## Homo sapiens RCBTB1 RCC1 and BTB domain-containing protein 1

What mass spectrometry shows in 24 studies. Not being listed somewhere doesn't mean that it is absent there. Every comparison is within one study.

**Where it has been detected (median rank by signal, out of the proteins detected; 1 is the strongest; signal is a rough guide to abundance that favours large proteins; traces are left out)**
  HMy2.C1R cells [rank 3300 of 7700 (1 study)]
  D283 Med cells [rank 4800 of 9600 (1 study)]
  induced pluripotent stem cells [rank 5300 of 9600 (1 study)]
  embryoid bodies [rank 5500 of 9500 (1 study)]
  white matter [rank 4700 of 6900 (1 study)]
  Merkel cell carcinoma xenograft tumor (Homo sapiens with Mus musculus) [rank 6100 of 11000 (1 study)]
  trophectoderm-like cells [rank 5500 of 8600 (1 study)]
  HCT116 cells [rank 6200 of 11000 (1 study)]
  IMR-90 cells [rank 5400 of 8100 (1 study)]
  HMC3 cells [rank 5400 of 8200 (1 study)]
  MEL202 R625G-DEG cells [rank 5400 of 7900 (1 study)]
  HEK293 Flp-In cells [rank 5700 of 8400 (1 study)]

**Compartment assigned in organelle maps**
  cytosol (UniProt gives nucleus) [NCI-H2009 cells, NCI-H727 cells]

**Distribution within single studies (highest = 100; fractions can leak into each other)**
  TMD5 cells 100, COG-LL-319h cells 90, SUP-B15 cells 84, Kasumi-2 cells 79, down to CCRF-SB cells 29
  CAL-33 cells 100, SK-N-AS cells 1, Jurkat cells 1, HEK293T cells 1

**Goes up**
  H9 human embryonic stem cells differentiating into induced neurons by NGN2 induction | day 1 vs day 0 of neuronal differentiation | 1.4× (n=2)
  H9 human embryonic stem cells differentiating into induced neurons by NGN2 induction | day 2 vs day 0 of neuronal differentiation | 1.5× (n=2)
  H9 human embryonic stem cells differentiating into induced neurons by NGN2 induction | day 8 vs day 0 of neuronal differentiation | 1.4× (n=2)
  H9 human embryonic stem cells differentiating into induced neurons by NGN2 induction | day 10 vs day 0 of neuronal differentiation | 1.5× (n=2)
  H9 human embryonic stem cells differentiating into induced neurons by NGN2 induction | day 12 vs day 0 of neuronal differentiation | 1.5× (n=2)

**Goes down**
  human induced pluripotent stem cells 201B7 vs human dermal fibroblasts HDF1388 in culture | iPSC 201B7 vs parental dermal fibroblasts | 1.6× (n=3)
  human KOLF2.1J iPSCs differentiated into neurons in culture | day 14 of neuronal differentiation vs undifferentiated iPSCs | 2.5× (n=5)
  human KOLF2.1J iPSCs differentiated into neurons in culture | day 21 of neuronal differentiation vs undifferentiated iPSCs | 3.3× (n=5)
  human Ff-I01 iPSCs differentiated into hepatocyte-like cells in 2D culture | day 9 of differentiation vs day 0 iPSCs | 2.1× (n=3)
  human Ff-I01 iPSCs differentiated into hepatocyte-like cells in 2D culture | day 11 of differentiation vs day 0 iPSCs | 1.8× (n=3)
  human Ff-I01 iPSCs differentiated into hepatocyte-like cells in 2D culture | day 13 of differentiation vs day 0 iPSCs | 1.9× (n=3)
  human LNCaP cells | compound T (48 h) vs DMSO | 1.6× (n=3)
  human U251 glioblastoma cells under continuous temozolomide treatment | temozolomide for 6 days vs untreated | quantified only in Day 0 (n=5)

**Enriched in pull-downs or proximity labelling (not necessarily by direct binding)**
  Strep-Tactin pull-downs from human HEK293T whole cell extract | Strep-tagged ubiquitin pull-down vs empty beads | quantified only in Ub wild type (n=3)
  StrepTactin pull-downs from in vitro translation reactions in rabbit reticulocyte lysate | TwinStrep-CCT1 pull-down vs mock translation | quantified only in CCT1 bait (n=3)

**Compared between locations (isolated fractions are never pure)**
  Homo sapiens CD4+ T cells | nucleus vs cytosol, resting cells | 1.9× lower (n=3)
  Homo sapiens CD4+ T cells | membrane/organelle fraction vs cytosol, resting cells | 1.3× lower (n=3)

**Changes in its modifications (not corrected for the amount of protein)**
  K283 ubiquitylation (GlyGly on lysine) (Q8NDN9): left atrial appendage tissue of patients undergoing cardiac valve surgery | atrial fibrillation vs sinus rhythm | 2.4× higher (n=3)